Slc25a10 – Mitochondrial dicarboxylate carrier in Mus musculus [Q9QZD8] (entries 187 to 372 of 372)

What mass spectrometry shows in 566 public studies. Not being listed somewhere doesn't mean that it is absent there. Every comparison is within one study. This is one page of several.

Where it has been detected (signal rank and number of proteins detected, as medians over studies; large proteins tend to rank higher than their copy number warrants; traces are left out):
submandibular gland [rank 2200 of 3900 (1 study)]
prefrontal cortex [rank 2700 of 5600 (4 studies, 2100 to 3100)]
lineage-negative bone marrow cells [rank 2300 of 4000 (1 study)]
hypothalamus [rank 3000 of 6700 (4 studies, 1900 to 3400)]
γδT17 cells [rank 2900 of 6100 (1 study)]
natural killer cells [rank 2500 of 4600 (2 studies, 2400 to 2600)]
cerebellum [rank 2900 of 6200 (4 studies, 1800 to 3800)]
mast cells [rank 3000 of 6600 (1 study)]
head [rank 2800 of 5800 (1 study)]
left atrium [rank 2700 of 5300 (2 studies, 1800 to 3600)]
cortico-hippocampal neurons [rank 2300 of 3800 (1 study)]
cortical neurons [rank 3000 of 6000 (5 studies, 2100 to 5600)]
bone marrow neutrophils [rank 2500 of 4200 (1 study)]
striatum [rank 2900 of 5700 (5 studies, 2600 to 4100)]
Hoxb8-derived neutrophils [rank 2400 of 3900 (1 study)]
lung neutrophils [rank 2400 of 3800 (1 study)]
cardiomyocytes [rank 2900 of 5800 (2 studies, 2500 to 3400)]
retina [rank 2700 of 4800 (7 studies, 1900 to 3000)]
CD4+ T cells [rank 3300 of 7100 (6 studies, 2200 to 4600)]
preCFU-E bone marrow progenitors [rank 2600 of 4400 (1 study)]
cytotoxic T cells [rank 3200 of 6600 (5 studies, 2700 to 3400)]
podocytes [rank 2900 of 5500 (2 studies, 1600 to 4300)]
neural retina [rank 3200 of 6200 (2 studies, 1900 to 4400)]
hippocampal neurons [rank 3400 of 7300 (2 studies, 3100 to 3800)]
pancreatic epithelial cells [rank 2900 of 5400 (1 study)]
blood myeloid cells [rank 3100 of 6000 (1 study)]
gastruloids [rank 2700 of 4400 (1 study)]
left ventricle [rank 2800 of 4800 (3 studies, 2600 to 3100)]
skeletal muscle [rank 3300 of 6500 (3 studies, 2000 to 4300)]
Th2 cells [rank 3500 of 7200 (2 studies, 2800 to 4100)]
right ventricle [rank 2900 of 4900 (3 studies, 2500 to 3000)]
T cells [rank 3500 of 6800 (2 studies, 2700 to 4200)]
calvarial osteoblasts [rank 2900 of 4800 (1 study)]
activated B cells [rank 3700 of 7800 (2 studies, 3400 to 4000)]
lung fibroblasts [rank 3600 of 7100 (1 study)]
sublingual gland [rank 2700 of 3900 (1 study)]
CD8+ T cells [rank 3500 of 6800 (10 studies, middle half 2700 to 4100)]
Th17 cells [rank 3400 of 6000 (1 study)]
Ba/F3 cells [rank 3200 of 5300 (2 studies)]
bone marrow pro/pre-B cells [rank 2800 of 4200 (1 study)]
cerebral cortex [rank 3300 of 5600 (10 studies, middle half 2200 to 3800)]
embryonic stem cells [rank 3500 of 6000 (8 studies, middle half 3100 to 4000)]
bone marrow inflammatory monocytes [rank 3700 of 6700 (1 study)]
heart left ventricle [rank 3200 of 4600 (4 studies, 1500 to 3500)]
forearm bone [rank 3800 of 6400 (1 study)]
forebrain [rank 4100 of 7600 (1 study)]
pelvis [rank 3700 of 6100 (1 study)]
embryo head [rank 4200 of 7400 (1 study)]
spermatocytes [rank 4100 of 7000 (1 study)]
spleen B cells [rank 3700 of 5900 (2 studies, 3200 to 4300)]
diaphragm [rank 3900 of 6100 (1 study)]
mini-oocytes [rank 3900 of 6000 (1 study)]
E0771 cells [rank 3900 of 6000 (1 study)]
ML-1 cells [rank 4300 of 7000 (1 study)]
B cells [rank 4500 of 6800 (2 studies, 4100 to 4800)]

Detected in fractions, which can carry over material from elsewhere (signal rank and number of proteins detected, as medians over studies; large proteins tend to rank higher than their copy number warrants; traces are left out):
kidney, integral membranes [rank 120 of 1700 (1 study)]
kidney, extracted fraction [rank 150 of 2300 (1 study)]
brown adipocytes, mitochondria [rank 230 of 3200 (1 study)]
kidney, mitochondria [rank 140 of 1100 (2 studies)]
intestine, integral membranes [rank 220 of 1900 (1 study)]
liver, cytoplasm [rank 430 of 6600 (1 study)]
liver, mitochondria [rank 230 of 1600 (7 studies, 180 to 480)]
primary hepatocytes, insoluble fraction [rank 280 of 2200 (1 study)]
lung, integral membranes [rank 280 of 2200 (1 study)]
intestinal organoids, mitochondria [rank 320 of 2700 (1 study)]
liver, membranes [rank 400 of 3500 (1 study)]
kidney tubular epithelial cells, mitochondria [rank 270 of 1400 (1 study)]
urinary bladder, integral membranes [rank 340 of 1800 (1 study)]
brain, mitochondria [rank 390 of 2100 (2 studies, 240 to 540)]
hippocampus, autophagic vesicles [rank 410 of 1800 (1 study)]
iKras PDAC cells, OOPS organic phase [rank 510 of 2800 (1 study)]
heart, mitochondria [rank 490 of 2000 (2 studies, 220 to 760)]
brown adipose tissue, mitochondria [rank 430 of 1500 (1 study)]
spleen, integral membranes [rank 530 of 2200 (1 study)]
hepatic stellate cells, membranes [rank 730 of 3900 (1 study)]
adipocytes, extracellular vesicles [rank 500 of 1800 (1 study)]
bone marrow, membranes [rank 1200 of 8500 (1 study)]
striatum, synaptic membranes [rank 680 of 2400 (1 study)]
mesothelial cells, membranes [rank 1100 of 6000 (1 study)]
GT1-7 cells, light organelle pellet [rank 890 of 3500 (1 study)]
gonadal white adipocytes, culture medium [rank 1200 of 6900 (1 study)]
GT1-7 cells, mitochondria [rank 890 of 3400 (1 study)]
C2C12 cells, nucleus [rank 1200 of 5800 (1 study)]
small intestinal epithelial cells, membranes [rank 1500 of 6400 (1 study)]
brain, membranes [rank 1300 of 4600 (1 study)]
liver, nuclear extract [rank 1600 of 6500 (1 study)]
hippocampus, synaptosomes [rank 1900 of 8100 (1 study)]
kidney, nuclear extract [rank 1800 of 7200 (1 study)]
cerebral cortex, synaptosomes [rank 2300 of 8100 (1 study)]

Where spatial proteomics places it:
mitochondrion [cortical neurons, primary neurons, liver, E14TG2a cells, RAW264.7 cells]

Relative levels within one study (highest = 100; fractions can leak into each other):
kidney mitochondria 100, liver mitochondria 38, brown adipose tissue mitochondria 4, heart mitochondria 1
liver 100, skeletal muscle 66, lung 47, kidney 47, down to spleen 36
kidney 100, liver 55, brain 21
intestinal villus 100, intestinal crypt (Paneth cell-enriched) 69, intestinal smooth muscle 9
kidney 100, lung 19, thymus 1, spleen 1
BV-2 cells 100, cultured microglia 55, microglia 24
kidney 100, liver 52, brain 18
subcutaneous white adipose tissue 100, gonadal adipose tissue 86, kidney 53, large intestine 33, down to heart 11
dorsal spinal cord 100, dorsal root ganglion 43, sciatic nerve 37, paw skin 25
fractions of neural stem cells: whole 100, nucleus 80, cytosol 38
fractions of 4T1 cells: blebbisomes 100, motile vesicles 68, 2800 g pellet 44, large extracellular vesicles 8, down to small extracellular vesicles 1

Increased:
adipocyte-derived extracellular vesicles from epididymal white adipose tissue of male C57BL/6J mice, isolated by ultracentrifugation; obese vs lean mice, ultracentrifugation-isolated AdEVs: 2.4x (n=4)
B cells purified from lymph nodes of adult C57BL/6 mice; anti-CD40 + IL-4 (40 h) vs naive: 3.1x (n=3)
B cells purified from lymph nodes of adult C57BL/6 mice; anti-IgM (40 h) vs naive: 2.1x (n=3)
B cells purified from lymph nodes of adult C57BL/6 mice; anti-IgM + anti-CD40 (40 h) vs naive: 2.4x (n=3)
B cells purified from lymph nodes of adult C57BL/6 mice; anti-IgM + anti-CD40 + IL-4 (40 h) vs naive: 2.9x (n=3)
B cells purified from lymph nodes of adult C57BL/6 mice; anti-IgM + IL-4 (40 h) vs naive: 2.7x (n=3)
blastocysts from C57BL/6J female x PWK/PhJ male mice, cultured in vitro from 8-cell embryos vs full-grown oocytes of C57BL/6J female mice; blastocyst vs full-grown oocyte: 1.6x (n=2)
brain of C57BL/6J mice; 4 weeks vs 1 week of age: 1.9x (n=9)
crude mitochondrial fraction from brown adipose tissue of adult mice; cold (6 °C) for 7 days vs thermoneutrality (30 °C): quantified only in cold 7 d (n=3)
C2C12 mouse myoblast cells; Zbed6 knockout vs wild type: 1.7x
primary CD4+ T cells from mice transduced with an empty vector; CD3/CD28 activation for 48 h vs non-stimulated, empty vector: 1.5x (n=4)
mouse embryonic fibroblasts and early iPSC colonies during reprogramming with Yamanaka factors; CYLD-deficient vs wild-type, day 3 of reprogramming: 1.7x (n=3)
46C mouse embryonic stem cells; 2i + LIF medium vs serum + LIF medium: 2.2x (n=2)
mouse embryonic stem cell-derived gastruloids; 48 h vs 0 h: quantified only in 48 h (n=3)
mouse embryonic stem cell-derived gastruloids; 72 h vs 0 h: 2.1x (n=3)
mouse embryonic stem cell-derived gastruloids; 96 h vs 0 h: 2x (n=3)
mouse embryonic stem cell-derived gastruloids; 120 h vs 0 h: 2x (n=3)
ultrapure mitochondria isolated from hearts of 17-week-old mice; Ssbp1 knockout vs control: 1.5x (n=5)
Percoll-purified mitochondria from hearts of mice; Polrmt knockout vs control: 1.6x (n=9)
neutrophils differentiated from mouse Hoxb8 cells for 4 days vs mouse Hoxb8 cell-derived progenitors, before differentiation; day 4 neutrophils vs day 0 progenitors, control cells: 2.4x (n=3)
kidney of C57BL/6J mice; 4 weeks vs 1 week of age: 3x (n=10)
liver tissue of adult male C57BL/6N mice on a chow diet; IMT vs vehicle, both on a chow diet: 2x (n=3)
liver tissue of adult male C57BL/6N mice on a high-fat diet; IMT vs vehicle, both on a high-fat diet: 2x (n=3)
ultrapure mitochondria isolated from liver of adult male C57BL/6N mice on a chow diet; IMT vs vehicle, both on a chow diet: 2.3x (n=3)
ultrapure mitochondria isolated from liver of adult male C57BL/6N mice on a high-fat diet; IMT vs vehicle, both on a high-fat diet: 2x (n=3)
liver of female Lal-/- (lysosomal acid lipase-deficient) mice; lanifibranor (30 mg/kg, 21 days) vs vehicle: 2.8x (n=4)
quiescent primary lung fibroblasts from mice, grown to confluence in culture; 32 °C vs 37 °C, both in 350 mOsm/l medium: 1.4x (n=2)
mouse embryonic fibroblast (MEF) cells; osmotic stress (sucrose 450 mosm/L, 24 h) vs control medium, both Bpgm knockdown: 1.6x (n=5)
mouse NIH-3T3 fibroblasts; valinomycin vs vehicle: quantified only in Valinomycin (n=3)
primary hepatocytes isolated from liver of adult male C57BL/6NTac mice and 2D-cultured vs liver of adult male C57BL/6NTac mice; 24 h 2D culture of primary hepatocytes vs whole liver: 2.5x (n=8)
subcutaneous white adipose tissue of male C57BL/6J mice; cold (5 °C) vs thermoneutral (30 °C), 3 weeks: 1.7x (n=5)
in vitro polarised CD4+ T cells from spleen and lymph nodes of mice; HDAC1 knockout vs wild type, under classical Th2 polarisation: 1.6x (n=4)
white adipose tissue of mice; 5% protein vs 20% protein diet, both high-carbohydrate, wild type: 1.9x (n=4)

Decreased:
3T3-L1 adipocytes differentiated in culture; Lactobacillus reuteri lysate vs untreated, day 8 of differentiation: 2.3x (n=4)
splenic B cells from Cd23-cre mice activated for 24 h on CD40L-expressing feeder cells with IL-4; Eif4a1 knockout vs wild type: 1.7x (n=3)
primary B cells from mouse lymph nodes, activated in culture; rapamycin vs no rapamycin, both with anti-IgM + anti-CD40 + IL-4: 2.2x (n=3)
splenic CD23+ B cells from mice, purified and stimulated in vitro; TLR9 ligand added vs none, in wild-type B cells stimulated with anti-IgM and anti-CD40: 1.5x (n=4)
splenic CD23+ B cells from mice, purified and stimulated in vitro; TLR9 ligand added vs none, in Rock1 knockout B cells stimulated with anti-IgM and anti-CD40: 1.6x (n=4)
in vitro activated cytotoxic T lymphocytes from mouse, maintained in IL-2; Usp30 knockout vs wild type, IL-2 maintained: 3.9x (n=4)
in vitro activated cytotoxic T lymphocytes from mouse, maintained in IL-2; Usp30 knockout vs wild type, both restimulated with anti-CD3 for 4.5 h: 2.6x (n=4)
in vitro activated cytotoxic T lymphocytes from mouse, maintained in IL-2; Usp30 knockout vs wild type, both restimulated with anti-CD3 for 4.5 h plus cycloheximide: 3.1x (n=4)
mouse E14Tg2a embryonic stem cells; epiblast-like stem cells (72 h) vs 2iL ground state: 1.6x (n=3)
epididymal visceral white adipose tissue of mice; 8 weeks high-fat diet vs 8 weeks regular chow: 2x (n=5)
epididymal visceral white adipose tissue of mice; 4 weeks high-fat diet then 4 weeks chow vs 8 weeks regular chow: 2.3x (n=5)
medium conditioned for 24 h by gonadal white adipose tissue adipocytes from high-fat-diet-fed mice; medium from Atg7 knockout adipocytes vs medium from wild type adipocytes, both on high-fat diet: 1.9x (n=4)
heart tissue of mice; heterozygous Chchd10 mutant knock-in vs wild type: 1.5x (n=4)
kidney of adult mice; unilateral ureteral obstruction vs sham operation: 7.6x (n=5)
mitochondria isolated from liver of adult C3H/HeJ mice; DEN-induced tumor vs nontumor tissue of DEN-treated mice: 1.6x (n=9)
liver of C57BL/6N-background mice; Apc/Smad4 intestinal cancer cachexia vs wild-type littermates, females: 1.5x (n=2)
liver of C57BL/6N-background mice; Apc/Smad4 intestinal cancer cachexia vs wild-type littermates, males: 1.7x (n=2)
liver of BALB/c nude mice; SEKI melanoma xenograft cachexia vs tumour-free controls, females: 1.5x (n=2)
liver of male C57BL/6 mice; CCl4 vs olive oil control: 1.4x (n=3)
livers of adult female mice after 24 h fasting; hepatocyte Tsc1 knockout vs wild type: 1.3x (n=4)
cytoplasmic fraction of livers from 3-month-old C57BL/6 mice; hepatocyte-specific Atg7 knockout vs control: 1.9x
lung of adult C57BL/6J mice; bleomycin (21 days) vs PBS, in wild type: 1.4x (n=3)
cultured primary mouse mast cells; IL-4 vs untreated: 1.8x (n=4)
cultured primary mouse mast cells; IgE and IL-4 vs untreated: 2.1x (n=4)
oocyte-like cells (mini-oocytes) induced in culture from mouse embryonic stem cells vs fully grown oocytes collected from ovaries of mice; 4F mini-oocytes (day 21) vs in vivo fully grown oocytes: 4.8x (n=3)
synaptic membrane fraction from striatum of mice; glutamatergic neuron-specific Fbxo7 knockout vs wild type: 1.9x (n=3)

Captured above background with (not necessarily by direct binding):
anti-FLAG pull-downs from Atg7 knockout mouse embryonic fibroblasts; ATG7(2) pull-down vs empty vector pull-down: 3.5x (n=3)
streptavidin pull-downs of mitochondrial proximity-labeled proteins from dissociated kidney cells of healthy C57BL/6 mice; photocatalyst CAT-S labeling vs no-catalyst control: 4.6x (n=3)

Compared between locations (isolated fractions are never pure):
extracellular vesicles from mouse 4T1 breast cancer cells; MoVes vs small EVs: 52x higher (n=3)
extracellular vesicles from mouse 4T1 breast cancer cells; MoVes vs large EVs: 7.3x higher (n=3)
Mus musculus; brain capillary fraction vs whole brain lysate: 3.4x higher (n=4)
Mus musculus; cTECs vs mTECs: 1.6x lower (n=3)
Mus musculus; dorsal spinal cord vs dorsal root ganglia: 2.3x higher (n=6)
FACS-sorted cells from mouse embryonic stem cell-derived gastruloids; BFP-positive vs reporter-negative cells: 2.3x lower (n=3)
Mus musculus; heart vs skeletal muscle: 1.5x lower (n=4)
laser-capture microdissected regions of mouse small intestine; crypt region (Paneth cell-enriched) vs smooth muscle: 6.1x higher (n=3)
Mus musculus; villi vs crypts, both pair-fed: 1.7x higher (n=7)
Mus musculus; kidney vs brain: 4.8x higher (n=2)
Mus musculus; kidney vs brain: 5.5x higher (n=2)
Mus musculus mitochondria; liver vs heart: 20x higher (n=5)
Mus musculus; liver vs kidney: 1.8x higher (n=4)
Mus musculus; liver vs brain: 2.7x higher (n=2)
Mus musculus; liver vs brain: 2.9x higher (n=2)
Mus musculus; lung vs kidney: 6.3x lower (n=3)
Mus musculus membranes; lung vs liver: 2.6x lower (n=3)
Mus musculus nuclear extract; lung vs liver, ZT7: 2.6x lower (n=3)
Mus musculus; mesangial cells vs endothelial cells: 1.7x higher (n=5)
mouse neural stem cells; nucleus vs cytosol: 2.1x higher (n=4)
Mus musculus; outer nuclear layer vs photoreceptor segments, in control mice: 2.1x lower (n=6)
Mus musculus; epithelial cell-enriched fraction vs whole jejunum tissue: 1.5x higher (n=9)
soleus muscle of mice, dissected into parts; tendon vs central muscle: 26x higher (n=4)
soleus muscle of mice, dissected into parts; tendon vs muscle-tendon junction: 8.6x higher (n=4)